Title: LGALS3BP – Galectin 3 binding protein, Chlorocebus sabaeus

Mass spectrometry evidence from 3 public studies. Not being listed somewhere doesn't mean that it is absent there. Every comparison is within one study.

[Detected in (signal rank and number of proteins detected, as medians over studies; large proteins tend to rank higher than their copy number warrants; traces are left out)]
• Vero E6 cells — rank 2700 of 5100 (2 studies, 2600 to 2800)
• COS-7 cells — rank 4100 of 7900 (1 study)

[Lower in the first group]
• SARS-CoV-2 infection (24 h) vs mock, in Vero E6 African green monkey kidney cells: 3-fold (n=3)